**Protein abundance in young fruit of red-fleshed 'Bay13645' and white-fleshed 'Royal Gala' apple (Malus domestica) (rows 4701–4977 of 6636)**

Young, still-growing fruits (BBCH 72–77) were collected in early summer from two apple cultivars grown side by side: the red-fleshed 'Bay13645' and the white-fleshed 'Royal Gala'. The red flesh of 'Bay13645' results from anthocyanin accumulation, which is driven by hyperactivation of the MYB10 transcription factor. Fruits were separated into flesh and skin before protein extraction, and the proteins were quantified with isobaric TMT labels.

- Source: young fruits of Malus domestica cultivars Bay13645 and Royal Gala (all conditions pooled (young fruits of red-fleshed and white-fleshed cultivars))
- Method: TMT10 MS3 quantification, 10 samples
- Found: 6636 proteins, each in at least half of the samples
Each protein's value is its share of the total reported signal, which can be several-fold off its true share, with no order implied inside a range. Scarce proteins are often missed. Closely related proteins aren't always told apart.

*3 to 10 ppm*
L-ascorbate peroxidase (APX); N-acetylserotonin O-methyltransferase 1 (ASMT1); C2H2L domain class transcription factor (C2H2L5); CAMTA domain class transcription factor (CAMTA4); non-specific serine/threonine protein kinase (DVH24_000198); Uncharacterized protein (DVH24_000513); 60S ribosomal export protein NMD3 (DVH24_000698); Extensin domain-containing protein (DVH24_000929); 60S ribosomal protein L38 (DVH24_001059); MSP domain-containing protein (DVH24_001123); Maspardin (DVH24_001362); Uncharacterized protein (DVH24_001372); FAD/NAD(P)-binding domain-containing protein (DVH24_001375); Cell division cycle protein 48 homolog (DVH24_001480); Uncharacterized protein (DVH24_001712); MPBQ/MBSQ family SAM-binding methyltransferase profile domain-containing protein (DVH24_001729); Protein kinase domain-containing protein (DVH24_001740); DNA repair protein XRCC4 (DVH24_001786); RING-type domain-containing protein (DVH24_001862); MORF/ORRM1/DAG-like MORF domain-containing protein (DVH24_001910); Purple acid phosphatase (DVH24_002007); Ubiquinol oxidase (DVH24_002011); Dethiobiotin synthase (DVH24_002335); Fe2OG dioxygenase domain-containing protein (DVH24_002466).
NPH3 domain-containing protein (DVH24_002467); K Homology domain-containing protein (DVH24_002480); Uncharacterized protein (DVH24_002488); DNA polymerase V (DVH24_002501); N-acetyltransferase domain-containing protein (DVH24_002839); DC-UbP/UBTD2 N-terminal domain-containing protein (DVH24_003007); NHL repeat-containing protein (DVH24_003008); Uncharacterized protein (DVH24_003040); Late embryogenesis abundant protein LEA-2 subgroup domain-containing protein (DVH24_004243); Protein kinase domain-containing protein (DVH24_004272); MORF/ORRM1/DAG-like MORF domain-containing protein (DVH24_004284); NADP-dependent oxidoreductase domain-containing protein (DVH24_004379); Glycosyltransferase (DVH24_004666); acid phosphatase (DVH24_005741); Uncharacterized protein (DVH24_006261); Vacuolar protein-sorting-associated protein 36 (DVH24_006319); Laccase (DVH24_006326); SUN domain-containing protein (DVH24_006346); RING-type E3 ubiquitin transferase (DVH24_006470); Clustered mitochondria protein homolog (DVH24_006708); Glycoside hydrolase family 5 domain-containing protein (DVH24_006766); Uncharacterized protein (DVH24_007131); DFDF domain-containing protein (DVH24_007355); nicotinate-nucleotide diphosphorylase (carboxylating) (DVH24_007520).
O-fucosyltransferase family protein (DVH24_007540); inositol oxygenase (DVH24_007682); EF-hand domain-containing protein (DVH24_007718); Fe2OG dioxygenase domain-containing protein (DVH24_007855); UBX domain-containing protein (DVH24_007967); Fringe-related protein (DVH24_008102); glucan endo-1,3-beta-D-glucosidase (DVH24_008352); Methyltransferase (DVH24_008382); HMA domain-containing protein (DVH24_008495); CBS domain-containing protein (DVH24_008507); non-specific serine/threonine protein kinase (DVH24_008518); Iron-sulfur cluster assembly protein (DVH24_008725); Disease resistance R13L4/SHOC-2-like LRR domain-containing protein (DVH24_008923); glycerophosphodiester phosphodiesterase (DVH24_008951); Uncharacterized protein (DVH24_009127); SURF1-like protein (DVH24_009151); S-acyltransferase (DVH24_009302); Protein kinase domain-containing protein (DVH24_009396); Protein kinase domain-containing protein (DVH24_009564); Ubiquitin-like domain-containing protein (DVH24_010386); TOG domain-containing protein (DVH24_010464); RRM domain-containing protein (DVH24_010557); EF-hand domain-containing protein (DVH24_010576); Ig-like domain-containing protein (DVH24_011220).
Nucleoporin protein Ndc1-Nup (DVH24_011248); PDZ domain-containing protein (DVH24_011338); Thioredoxin domain-containing protein (DVH24_011529); Endoplasmic reticulum transmembrane protein (DVH24_011736); Phosphatidate cytidylyltransferase (DVH24_011784); Pyruvate dehydrogenase E1 component subunit alpha (DVH24_011988); ER membrane protein complex subunit 7 beta-sandwich domain-containing protein (DVH24_012078); Protein KAKU4 (DVH24_012250); Uncharacterized protein (DVH24_012298); 3-ketoacyl-CoA synthase (DVH24_012726); Glycoside hydrolase 123 catalytic domain-containing protein (DVH24_012869); Beta-galactosidase (DVH24_012943); Peptidyl-prolyl cis-trans isomerase (DVH24_013109); Small ribosomal subunit protein uS5 (DVH24_013203); Glutaredoxin-dependent peroxiredoxin (DVH24_013262); EGF-like domain-containing protein (DVH24_013365); alpha-1,2-Mannosidase (DVH24_013423); aspartyl aminopeptidase (DVH24_013651); DM2 domain-containing protein (DVH24_013787); ribose-phosphate diphosphokinase (DVH24_013813); MSP domain-containing protein (DVH24_014046); Anion-transporting ATPase-like domain-containing protein (DVH24_014141); Mitogen-activated protein kinase (DVH24_014219); Uncharacterized protein (DVH24_014244).
tRNA (guanine(9)-N(1))-methyltransferase (DVH24_014352); HMA domain-containing protein (DVH24_014366); Protein kinase domain-containing protein (DVH24_015046); Alkaline/neutral invertase (DVH24_015073); RING-type domain-containing protein (DVH24_015350); EF-hand domain-containing protein (DVH24_015407); Inositol-tetrakisphosphate 1-kinase (DVH24_015565); Cytochrome c-552/DMSO reductase-like haem-binding domain-containing protein (DVH24_016222); Uncharacterized protein (DVH24_016250); Uncharacterized protein (DVH24_016293); Uncharacterized protein (DVH24_016586); HECT-type E3 ubiquitin transferase (DVH24_016670); RRM domain-containing protein (DVH24_016831); HotDog ACOT-type domain-containing protein (DVH24_016862); ubiquitinyl hydrolase 1 (DVH24_017039); Uncharacterized protein (DVH24_017312); Myb/SANT-like DNA-binding domain-containing protein (DVH24_017337); alpha,alpha-trehalose-phosphate synthase (UDP-forming) (DVH24_017376); GBF-interacting protein 1 N-terminal domain-containing protein (DVH24_017435); HTH La-type RNA-binding domain-containing protein (DVH24_017469); alpha-1,2-Mannosidase (DVH24_017473); AAA+ ATPase domain-containing protein (DVH24_017480); glucan endo-1,3-beta-D-glucosidase (DVH24_017767); Fe2OG dioxygenase domain-containing protein (DVH24_018018).
Helicase ATP-binding domain-containing protein (DVH24_018065); AB hydrolase-1 domain-containing protein (DVH24_018210); Uncharacterized protein (DVH24_018308); Disease resistance R13L4/SHOC-2-like LRR domain-containing protein (DVH24_018333); Non-specific serine/threonine protein kinase (DVH24_018367); L-ascorbate peroxidase (DVH24_018475); Uncharacterized protein (DVH24_018492); H15 domain-containing protein (DVH24_018524); THO complex subunit 1 (DVH24_019019); AB hydrolase-1 domain-containing protein (DVH24_019167); Glycosyltransferase (DVH24_020239); Histone deacetylase domain-containing protein (DVH24_020312); DNA-directed RNA polymerase subunit beta (DVH24_020407); GH10 domain-containing protein (DVH24_020541); Mannose-P-dolichol utilization defect 1 protein homolog (DVH24_020672); Malic enzyme (DVH24_020824); Exostosin GT47 domain-containing protein (DVH24_020847); FAS1 domain-containing protein (DVH24_020975); GRAM domain-containing protein (DVH24_021229); DUF7725 domain-containing protein (DVH24_022359); Trafficking protein particle complex subunit (DVH24_022488); Glutamine cyclotransferase (DVH24_022502); FAD-binding FR-type domain-containing protein (DVH24_022511); SIS domain-containing protein (DVH24_022572).
Cleavage and polyadenylation specificity factor subunit 1 (DVH24_022692); Transcription elongation factor (DVH24_022830); DNA damage-binding protein 1 (DVH24_023164); peptidylprolyl isomerase (DVH24_023510); Laccase (DVH24_023512); P-type phospholipid transporter (DVH24_023649); Heparanase-like protein 1 (DVH24_023741); adenylate kinase (DVH24_024022); methionine--tRNA ligase (DVH24_024116); Thylakoid lumenal 15 kDa protein 1, chloroplastic (DVH24_024177); MPN domain-containing protein (DVH24_024273); Glycosyl transferase 64 domain-containing protein (DVH24_024276); PHD finger protein ALFIN-LIKE (DVH24_024345); Peptide-N4-(N-acetyl-beta-glucosaminyl)asparagine amidase A (DVH24_024371); Protein kinase domain-containing protein (DVH24_024390); Expansin (DVH24_024427); beta-fructofuranosidase (DVH24_024588); AAA+ ATPase domain-containing protein (DVH24_024832); glutamate synthase (NADH) (DVH24_024909); PABS domain-containing protein (DVH24_024914); Uncharacterized protein (DVH24_025072); Amidohydrolase-related domain-containing protein (DVH24_025127); isoleucine--tRNA ligase (DVH24_025505); CHCH domain-containing protein (DVH24_025574).
DEAD/DEAH box helicase domain-containing protein (DVH24_025688); Uncharacterized protein (DVH24_026489); Cyanobacterial aminoacyl-tRNA synthetase CAAD domain-containing protein (DVH24_026602); Tubulin beta chain (DVH24_026633); uracil phosphoribosyltransferase (DVH24_026696); Uncharacterized protein (DVH24_026791); non-specific serine/threonine protein kinase (DVH24_026943); NAB domain-containing protein (DVH24_027052); Ribosome-recycling factor, chloroplastic (DVH24_027086); G domain-containing protein (DVH24_027102); Indole-3-acetic acid-amido synthetase GH3.6 (DVH24_027159); MSP domain-containing protein (DVH24_027176); Protease Do-like PDZ domain-containing protein (DVH24_027189); DUF642 domain-containing protein (DVH24_027272); Plastid lipid-associated protein/fibrillin conserved domain-containing protein (DVH24_027637); Pentacotripeptide-repeat region of PRORP domain-containing protein (DVH24_028411); RRM domain-containing protein (DVH24_028723); Uncharacterized protein (DVH24_028725); Uncharacterized protein (DVH24_028801); ENTH domain-containing protein (DVH24_029104); ENTH domain-containing protein (DVH24_029139); Major facilitator superfamily (MFS) profile domain-containing protein (DVH24_029326); Cupin type-1 domain-containing protein (DVH24_029514); UBC core domain-containing protein (DVH24_029915).
Malate dehydrogenase (DVH24_030231); Protein kinase domain-containing protein (DVH24_030232); CBS domain-containing protein (DVH24_030313); Ankyrin repeat domain-containing protein (DVH24_030406); Ribosome maturation factor RimP N-terminal domain-containing protein (DVH24_030564); Hexosyltransferase (DVH24_030565); BZIP domain-containing protein (DVH24_030611); Peptidyl-prolyl cis-trans isomerase (DVH24_030654); FAM192A/Fyv6 N-terminal domain-containing protein (DVH24_030666); Protein kinase domain-containing protein (DVH24_030814); 2-hydroxyacyl-CoA lyase (DVH24_030947); Prephenate/arogenate dehydrogenase domain-containing protein (DVH24_031242); DUF632 domain-containing protein (DVH24_031426); carbonic anhydrase (DVH24_031771); Protein kinase domain-containing protein (DVH24_031788); Thylakoid membrane protein slr0575 (DVH24_032142); SRP54-type proteins GTP-binding domain-containing protein (DVH24_032331); threonine--tRNA ligase (DVH24_032440); Cytochrome b5 heme-binding domain-containing protein (DVH24_032546); N-acetyl-D-glucosamine kinase (DVH24_032620); Transmembrane 9 superfamily member (DVH24_033173); Thioredoxin domain-containing protein (DVH24_033327); Mannosyl-oligosaccharide glucosidase (DVH24_033823); SAM-dependent MTase RsmB/NOP-type domain-containing protein (DVH24_033884).
Uncharacterized protein (DVH24_034686); Uncharacterized protein (DVH24_034706); BTB domain-containing protein (DVH24_035074); Apyrase (DVH24_035136); Peptidase M16 N-terminal domain-containing protein (DVH24_035140); valine--tRNA ligase (DVH24_035345); Auxin response factor (DVH24_035474); PORR domain-containing protein (DVH24_035568); Acetolactate synthase (DVH24_035655); Glycine cleavage system H protein (DVH24_035667); Uncharacterized protein (DVH24_035724); CBM20 domain-containing protein (DVH24_036120); RING-type domain-containing protein (DVH24_036133); non-specific serine/threonine protein kinase (DVH24_036463); Prokaryotic-type class I peptide chain release factors domain-containing protein (DVH24_036933); AAA+ ATPase domain-containing protein (DVH24_037160); Alpha-mannosidase (DVH24_037178); Nucleotidyl transferase domain-containing protein (DVH24_037180); peptidylprolyl isomerase (DVH24_037217); CG-1 domain-containing protein (DVH24_037542); protein-tyrosine-phosphatase (DVH24_037603); Uncharacterized protein (DVH24_037792); F-actin-capping protein subunit beta (DVH24_037801); Golgi apparatus membrane protein TVP15 (DVH24_037929).
Phosphoglycerate mutase-like protein 1 (DVH24_037958); Fe2OG dioxygenase domain-containing protein (DVH24_038224); AB hydrolase-1 domain-containing protein (DVH24_038797); SIT4 phosphatase-associated family protein (DVH24_038859); ABC transporter domain-containing protein (DVH24_038920); Carboxypeptidase (DVH24_038930); DNA ligase (DVH24_038939); Vacuolar protein sorting-associated protein 41 homolog (DVH24_038961); Uncharacterized protein (DVH24_038982); Magnesium-transporting ATPase, P-type 1 (DVH24_039228); Transmembrane protein (DVH24_039263); PLAT domain-containing protein (DVH24_039319); Micro-fibrillar-associated protein 1 C-terminal domain-containing protein (DVH24_039496); Pantothenate kinase 2 (DVH24_039608); Uncharacterized protein (DVH24_039867); beta-ketoacyl-[acyl-carrier-protein] synthase I (DVH24_040049); L-ascorbate oxidase (DVH24_040151); FAD-binding PCMH-type domain-containing protein (DVH24_040221); ENTH domain-containing protein (DVH24_040326); Isopentenyl phosphate kinase (DVH24_040657); TPX2 C-terminal domain-containing protein (DVH24_040786); Uncharacterized protein (DVH24_040933); Protein HHL1, chloroplastic (DVH24_040977); Uncharacterized protein (DVH24_041083).
Small-subunit processome Utp12 domain-containing protein (DVH24_041341); PHP (DVH24_041584); Peroxidase (DVH24_041702); NAD(P)-binding domain-containing protein (DVH24_042274); NmrA-like domain-containing protein (DVH24_042366); Transmembrane protein 135 N-terminal domain-containing protein (DVH24_042523); Photolyase/cryptochrome alpha/beta domain-containing protein (DVH24_042529); Uncharacterized protein (DVH24_042760); Lipoxygenase (LOX8a); U6 snRNA-associated Sm-like protein LSm5 (LSM5); Mediator of RNA polymerase II transcription subunit 4 (MED4); NADH-ubiquinone oxidoreductase chain 5 (nad5); Auxin-repressed protein (Q43548).